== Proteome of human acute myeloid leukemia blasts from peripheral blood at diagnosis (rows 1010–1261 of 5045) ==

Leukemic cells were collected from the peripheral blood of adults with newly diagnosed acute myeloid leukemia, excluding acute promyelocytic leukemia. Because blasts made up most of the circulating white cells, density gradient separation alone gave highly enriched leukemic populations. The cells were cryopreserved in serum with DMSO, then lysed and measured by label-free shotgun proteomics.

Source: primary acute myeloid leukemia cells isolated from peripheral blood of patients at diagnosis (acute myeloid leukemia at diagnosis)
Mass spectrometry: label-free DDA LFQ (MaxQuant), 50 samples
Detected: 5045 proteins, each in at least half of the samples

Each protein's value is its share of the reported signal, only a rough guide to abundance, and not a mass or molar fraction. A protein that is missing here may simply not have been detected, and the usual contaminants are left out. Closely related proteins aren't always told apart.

NCBP1 (Nuclear cap-binding protein subunit 1): 0.013%; EIF4B (Eukaryotic translation initiation factor 4B): 0.013%; SUPT5H (Transcription elongation factor SPT5): 0.013%; PRPF3 (U4/U6 small nuclear ribonucleoprotein Prp3): 0.013%; ATP5MG (ATP synthase F(0) complex subunit g, mitochondrial): 0.013%; CAST (Calpastatin): 0.013%; COPG2 (Coatomer subunit gamma-2): 0.013%; TRAP1 (Heat shock protein 75 kDa, mitochondrial): 0.013%; NAP1L4 (Nucleosome assembly protein 1-like 4): 0.013%; ITGA2B (Integrin alpha-IIb): 0.013%, detected in 49 of 50; SEC13 (Protein SEC13 homolog): 0.013%; ARHGAP25 (Rho GTPase-activating protein 25): 0.013%; YARS1 (Tyrosine--tRNA ligase, cytoplasmic): 0.013%; NOLC1 (Nucleolar and coiled-body phosphoprotein 1): 0.013%; TCOF1 (Treacle protein): 0.013%; MCCC2 (Methylcrotonoyl-CoA carboxylase beta chain, mitochondrial): 0.013%; OXCT1 (Succinyl-CoA:3-ketoacid coenzyme A transferase 1, mitochondrial): 0.013%; VPS13C (Intermembrane lipid transfer protein VPS13C): 0.013%; TPD52L2 (Tumor protein D54): 0.013%.
PSMB3 (Proteasome subunit beta type-3): 0.012%; CAD (Multifunctional protein CAD): 0.012%; EIF4E (Eukaryotic translation initiation factor 4E): 0.012%; STAT1 (Signal transducer and activator of transcription 1-alpha/beta): 0.012%; USP9X (Ubiquitin carboxyl-terminal hydrolase 9X): 0.012%; PLRG1 (Pleiotropic regulator 1): 0.012%; UFL1 (E3 UFM1-protein ligase 1): 0.012%; IGKC (Immunoglobulin kappa constant): 0.012%; PRPF40A (Pre-mRNA-processing factor 40 homolog A): 0.012%; SH3BGRL (Adapter SH3BGRL): 0.012%, detected in 49 of 50; STAT5A (Signal transducer and activator of transcription 5A): 0.012%; NDUFS2 (NADH dehydrogenase [ubiquinone] iron-sulfur protein 2, mitochondrial): 0.012%; RPS29 (Small ribosomal subunit protein uS14): 0.012%; CPSF7 (Cleavage and polyadenylation specificity factor subunit 7): 0.012%; NOMO2/NOMO3 (BOS complex subunit NOMO2): 0.012%; SNRNP40 (U5 small nuclear ribonucleoprotein 40 kDa protein): 0.012%; FLOT1 (Flotillin-1): 0.012%; SUCLG1 (Succinate--CoA ligase [ADP/GDP-forming] subunit alpha, mitochondrial): 0.012%; TSN (Translin): 0.012%.
AARS1 (Alanine--tRNA ligase, cytoplasmic): 0.012%; ADA (Adenosine deaminase): 0.012%, detected in 49 of 50; ANXA3 (Annexin A3): 0.012%, detected in 48 of 50; EIF4A2 (Eukaryotic initiation factor 4A-II): 0.012%; PITRM1 (Presequence protease, mitochondrial): 0.012%; IRF2BP2 (Interferon regulatory factor 2-binding protein 2): 0.012%; TTLL12 (Tubulin--tyrosine ligase-like protein 12): 0.012%; CBX1 (Chromobox protein homolog 1): 0.012%; PSMD13 (26S proteasome non-ATPase regulatory subunit 13): 0.012%; SEPTIN11 (Septin-11): 0.012%; RANGAP1 (Ran GTPase-activating protein 1): 0.012%; TAP1 (Antigen peptide transporter 1): 0.012%; TMEM123 (Porimin): 0.012%, detected in 45 of 50; PPP2CA (Serine/threonine-protein phosphatase 2A catalytic subunit alpha isoform): 0.012%; RPS27 (Small ribosomal subunit protein eS27): 0.012%; SERPINB9 (Serpin B9): 0.012%; SLC25A20 (Mitochondrial carnitine/acylcarnitine carrier protein): 0.012%; PSMB10 (Proteasome subunit beta type-10): 0.012%; KCTD12 (BTB/POZ domain-containing protein KCTD12): 0.012%, detected in 46 of 50.
HSPH1 (Heat shock protein 105 kDa): 0.012%; GET3 (ATPase GET3): 0.012%; ACAA1 (3-ketoacyl-CoA thiolase, peroxisomal): 0.012%; SSR1 (Translocon-associated protein subunit alpha): 0.012%; GLYR1 (Cytokine-like nuclear factor N-PAC): 0.012%; OLA1 (Obg-like ATPase 1): 0.012%; ITPR1 (Inositol 1,4,5-trisphosphate-gated calcium channel ITPR1): 0.012%; SON (Protein SON): 0.012%; RPRD1B (Regulation of nuclear pre-mRNA domain-containing protein 1B): 0.012%; SRSF9 (Serine/arginine-rich splicing factor 9): 0.012%; SEPTIN6 (Septin-6): 0.012%; DNAJC7 (DnaJ homolog subfamily C member 7): 0.012%; PBXIP1 (Pre-B-cell leukemia transcription factor-interacting protein 1): 0.012%; PRKACB (cAMP-dependent protein kinase catalytic subunit beta): 0.012%; FARSA (Phenylalanine--tRNA ligase alpha subunit): 0.012%; BPI (Bactericidal permeability-increasing protein): 0.012%, detected in 43 of 50; USP14 (Ubiquitin carboxyl-terminal hydrolase 14): 0.011%; RO60 (RNA-binding protein RO60): 0.011%; BCAS2 (Pre-mRNA-splicing factor SPF27): 0.011%.
XPNPEP1 (Xaa-Pro aminopeptidase 1): 0.011%, detected in 49 of 50; TBCA (Tubulin-specific chaperone A): 0.011%; KIF5B (Kinesin-1 heavy chain): 0.011%; DDX18 (ATP-dependent RNA helicase DDX18): 0.011%; ILK (Scaffold protein ILK): 0.011%; LYPLA1 (Acyl-protein thioesterase 1): 0.011%; DCPS (m7GpppX diphosphatase): 0.011%; SMARCE1 (SWI/SNF-related matrix-associated actin-dependent regulator of chromatin subfamily E member 1): 0.011%; LETM1 (Mitochondrial proton/calcium exchanger protein): 0.011%; NSUN2 (RNA cytosine C(5)-methyltransferase NSUN2): 0.011%; NUP98 (Nuclear pore complex protein Nup98-Nup96): 0.011%; TMED9 (Transmembrane emp24 domain-containing protein 9): 0.011%; PF4 (Platelet factor 4): 0.011%, detected in 48 of 50; STK10 (Serine/threonine-protein kinase 10): 0.011%; H1-0 (Histone H1.0): 0.011%; KDM1A (Lysine-specific histone demethylase 1A): 0.011%; RNPS1 (RNA-binding protein with serine-rich domain 1): 0.011%; ABHD14B (Putative protein-lysine deacylase ABHD14B): 0.011%; DPY30 (Protein dpy-30 homolog): 0.011%.
APEH (Acylamino-acid-releasing enzyme): 0.011%; GLB1 (Beta-galactosidase): 0.011%; CSNK2B (Casein kinase II subunit beta): 0.011%; MCCC1 (Methylcrotonoyl-CoA carboxylase subunit alpha, mitochondrial): 0.011%; PNN (Pinin): 0.011%; COPZ1 (Coatomer subunit zeta-1): 0.011%; SAP18 (Histone deacetylase complex subunit SAP18): 0.011%; LNPEP (Leucyl-cystinyl aminopeptidase): 0.011%; LPCAT2 (Lysophosphatidylcholine acyltransferase 2): 0.011%, detected in 49 of 50; RAB3D (Ras-related protein Rab-3D): 0.011%; ERLIN2 (Erlin-2): 0.011%; NUP133 (Nuclear pore complex protein Nup133): 0.011%; TECR (Very-long-chain enoyl-CoA reductase): 0.011%; GLS (Glutaminase kidney isoform, mitochondrial): 0.011%; FAH (Fumarylacetoacetase): 0.011%; FARSB (Phenylalanine--tRNA ligase beta subunit): 0.011%; DNAJA1 (DnaJ homolog subfamily A member 1): 0.011%; NUTF2 (Nuclear transport factor 2): 0.011%; GLO1 (Lactoylglutathione lyase): 0.011%.
SART1 (U4/U6.U5 tri-snRNP-associated protein 1): 0.011%; MAT2B (Methionine adenosyltransferase 2 subunit beta): 0.011%; PFAS (Phosphoribosylformylglycinamidine synthase): 0.011%; GCDH (Glutaryl-CoA dehydrogenase, mitochondrial): 0.011%; RAP1GDS1 (Rap1 GTPase-GDP dissociation stimulator 1): 0.011%; SCFD1 (Sec1 family domain-containing protein 1): 0.011%; MSH2 (DNA mismatch repair protein Msh2): 0.011%; RCSD1 (CapZ-interacting protein): 0.011%, detected in 49 of 50; ARID1A (AT-rich interactive domain-containing protein 1A): 0.011%; ITGB1 (Integrin beta-1): 0.011%; PSMD6 (26S proteasome non-ATPase regulatory subunit 6): 0.011%; FLOT2 (Flotillin-2): 0.011%; SUPT6H (Transcription elongation factor SPT6): 0.011%; MICAL1 ([F-actin]-monooxygenase MICAL1): 0.011%, detected in 49 of 50; NLN (Neurolysin, mitochondrial): 0.011%; RPL37A (Large ribosomal subunit protein eL43): 0.011%; TCEA1 (Transcription elongation factor A protein 1): 0.011%; SNRPF (Small nuclear ribonucleoprotein F): 0.011%; SPCS2 (Signal peptidase complex subunit 2): 0.01%.
SNX2 (Sorting nexin-2): 0.01%; MTAP (S-methyl-5'-thioadenosine phosphorylase): 0.01%; PRPS1 (Ribose-phosphate pyrophosphokinase 1): 0.01%; PRSS57 (Serine protease 57): 0.01%, detected in 49 of 50; PPP1R10 (Serine/threonine-protein phosphatase 1 regulatory subunit 10): 0.01%; DNAJC9 (DnaJ homolog subfamily C member 9): 0.01%; DPF2 (Zinc finger protein ubi-d4): 0.01%; MBNL1 (Muscleblind-like protein 1): 0.01%; SAMM50 (Sorting and assembly machinery component 50 homolog): 0.01%; MANF (Mesencephalic astrocyte-derived neurotrophic factor): 0.01%; RPS6KA3 (Ribosomal protein S6 kinase alpha-3): 0.01%; TOM1 (Target of Myb1 membrane trafficking protein): 0.01%; AP2M1 (AP-2 complex subunit mu): 0.01%; RPL29 (Large ribosomal subunit protein eL29): 0.01%; AFG3L2 (Mitochondrial inner membrane m-AAA protease component AFG3L2): 0.01%; PSMB9 (Proteasome subunit beta type-9): 0.01%; GAR1 (H/ACA ribonucleoprotein complex subunit 1): 0.01%; ACSS1 (Acetyl-coenzyme A synthetase 2-like, mitochondrial): 0.01%; ABRACL (Costars family protein ABRACL): 0.01%, detected in 46 of 50.
NANS (N-acetylneuraminate-9-phosphate synthase): 0.01%, detected in 49 of 50; ALDH2 (Aldehyde dehydrogenase, mitochondrial): 0.01%; MESD (LRP chaperone MESD): 0.01%; UBE2D3/UBE2D2 (Ubiquitin-conjugating enzyme E2 D3): 0.01%; SRRM1 (Serine/arginine repetitive matrix protein 1): 0.01%; VPS11 (Vacuolar protein sorting-associated protein 11 homolog): 0.01%; IDH3B (Isocitrate dehydrogenase [NAD] subunit beta, mitochondrial): 0.01%; OCIAD1 (OCIA domain-containing protein 1): 0.01%; FGB (Fibrinogen beta chain): 0.01%, detected in 49 of 50; TST (Thiosulfate sulfurtransferase): 0.01%; RAB32 (Ras-related protein Rab-32): 0.01%; ALDH4A1 (Delta-1-pyrroline-5-carboxylate dehydrogenase, mitochondrial): 0.01%; SIN3A (Paired amphipathic helix protein Sin3a): 0.01%; STIM1 (Stromal interaction molecule 1): 0.01%; CNPY2 (Protein canopy homolog 2): 0.01%; HDLBP (Vigilin): 0.01%; SMARCC1 (SWI/SNF complex subunit SMARCC1): 0.01%; RUFY1 (RUN and FYVE domain-containing protein 1): 0.01%; CTNNBL1 (Beta-catenin-like protein 1): 0.01%.
IL16 (Pro-interleukin-16): 0.01%; HDAC2 (Histone deacetylase 2): 0.0099%; CHERP (Calcium homeostasis endoplasmic reticulum protein): 0.0099%; MARS1 (Methionine--tRNA ligase, cytoplasmic): 0.0099%; ALDH16A1 (Aldehyde dehydrogenase family 16 member A1): 0.0099%; ITGAX (Integrin alpha-X): 0.0099%, detected in 48 of 50; VPS4B (Vacuolar protein sorting-associated protein 4B): 0.0099%; FAM120A (Constitutive coactivator of PPAR-gamma-like protein 1): 0.0099%; RAD23B (UV excision repair protein RAD23 homolog B): 0.0098%; SLIRP (SRA stem-loop-interacting RNA-binding protein, mitochondrial): 0.0098%; CYB5B (Cytochrome b5 type B): 0.0098%; CRIP1 (Cysteine-rich protein 1): 0.0098%; LAMTOR3 (Ragulator complex protein LAMTOR3): 0.0097%; SRPRB (Signal recognition particle receptor subunit beta): 0.0097%; ALOX5AP (Arachidonate 5-lipoxygenase-activating protein): 0.0097%; PRPF31 (U4/U6 small nuclear ribonucleoprotein Prp31): 0.0097%; MPST (3-mercaptopyruvate sulfurtransferase): 0.0097%; BID (BH3-interacting domain death agonist): 0.0097%; PMPCA (Mitochondrial-processing peptidase subunit alpha): 0.0097%.
ATP5MK (ATP synthase F(0) complex subunit k, mitochondrial): 0.0097%; SKP1 (S-phase kinase-associated protein 1): 0.0097%; CPOX (Oxygen-dependent coproporphyrinogen-III oxidase, mitochondrial): 0.0097%; M6PR (Cation-dependent mannose-6-phosphate receptor): 0.0097%; WDR5 (WD repeat-containing protein 5): 0.0097%; EIF3G (Eukaryotic translation initiation factor 3 subunit G): 0.0097%; MAP2K1 (Dual specificity mitogen-activated protein kinase kinase 1): 0.0096%; PPM1G (Protein phosphatase 1G): 0.0096%; LY75 (Lymphocyte antigen 75): 0.0096%; BTF3 (Transcription factor BTF3): 0.0096%; TUBA1C (Tubulin alpha-1C chain): 0.0096%; PSMD14 (26S proteasome non-ATPase regulatory subunit 14): 0.0096%; PDCD11 (Protein RRP5 homolog): 0.0096%; YLPM1 (YLP motif-containing protein 1): 0.0096%; TKFC (Triokinase/FMN cyclase): 0.0096%; PSMD12 (26S proteasome non-ATPase regulatory subunit 12): 0.0096%; SYMPK (Symplekin): 0.0096%; ARHGEF6 (Rho guanine nucleotide exchange factor 6): 0.0096%; PPP1R7 (Protein phosphatase 1 regulatory subunit 7): 0.0096%.
BZW1 (eIF5-mimic protein 2): 0.0096%, detected in 49 of 50; SEC11A (Signal peptidase complex catalytic subunit SEC11A): 0.0095%; TRAF3IP3 (TRAF3-interacting JNK-activating modulator): 0.0095%; DARS2 (Aspartate--tRNA ligase, mitochondrial): 0.0095%; PYGB (Glycogen phosphorylase, brain form): 0.0095%; TXNL1 (Thioredoxin-like protein 1): 0.0095%; SH3KBP1 (SH3 domain-containing kinase-binding protein 1): 0.0095%; CIRBP (Cold-inducible RNA-binding protein): 0.0095%; CAPRIN1 (Caprin-1): 0.0094%; POLDIP3 (Polymerase delta-interacting protein 3): 0.0094%; FNBP1 (Formin-binding protein 1): 0.0094%; NDUFA13 (NADH dehydrogenase [ubiquinone] 1 alpha subcomplex subunit 13): 0.0094%; ATP6V0D1 (V-type proton ATPase subunit d 1): 0.0094%; RPL36A (Large ribosomal subunit protein eL42): 0.0094%; MYDGF (Myeloid-derived growth factor): 0.0094%; THOC2 (THO complex subunit 2): 0.0094%; NDUFB10 (NADH dehydrogenase [ubiquinone] 1 beta subcomplex subunit 10): 0.0094%; APBB1IP (Amyloid beta A4 precursor protein-binding family B member 1-interacting protein): 0.0094%, detected in 48 of 50; SNX6 (Sorting nexin-6): 0.0093%.
SYNE1 (Nesprin-1): 0.0093%; DPYD (Dihydropyrimidine dehydrogenase [NADP(+)]): 0.0093%, detected in 49 of 50; ICAM3 (Intercellular adhesion molecule 3): 0.0093%; PICALM (Phosphatidylinositol-binding clathrin assembly protein): 0.0093%; CD36 (Platelet glycoprotein 4): 0.0093%, detected in 46 of 50; NDUFA8 (NADH dehydrogenase [ubiquinone] 1 alpha subcomplex subunit 8): 0.0093%; PRKAR2A (cAMP-dependent protein kinase type II-alpha regulatory subunit): 0.0092%; SMARCB1 (SWI/SNF-related matrix-associated actin-dependent regulator of chromatin subfamily B member 1): 0.0092%; CPSF1 (Cleavage and polyadenylation specificity factor subunit 1): 0.0092%; MECP2 (Methyl-CpG-binding protein 2): 0.0092%; IDH3G (Isocitrate dehydrogenase [NAD] subunit gamma, mitochondrial): 0.0092%; TBL1XR1 (F-box-like/WD repeat-containing protein TBL1XR1): 0.0092%; CYFIP1 (Cytoplasmic FMR1-interacting protein 1): 0.0092%; FGG (Fibrinogen gamma chain): 0.0092%; EDC4 (Enhancer of mRNA-decapping protein 4): 0.0092%; NDUFB9 (NADH dehydrogenase [ubiquinone] 1 beta subcomplex subunit 9): 0.0092%; DAD1 (Dolichyl-diphosphooligosaccharide--protein glycosyltransferase subunit DAD1): 0.0092%; PSMD7 (26S proteasome non-ATPase regulatory subunit 7): 0.0092%; HIBCH (3-hydroxyisobutyryl-CoA hydrolase, mitochondrial): 0.0092%.
PSMB4 (Proteasome subunit beta type-4): 0.0092%; TSNAX (Translin-associated protein X): 0.0091%; SRPRA (Signal recognition particle receptor subunit alpha): 0.0091%; UBA6 (Ubiquitin-like modifier-activating enzyme 6): 0.0091%, detected in 49 of 50; TMED2 (Transmembrane emp24 domain-containing protein 2): 0.0091%.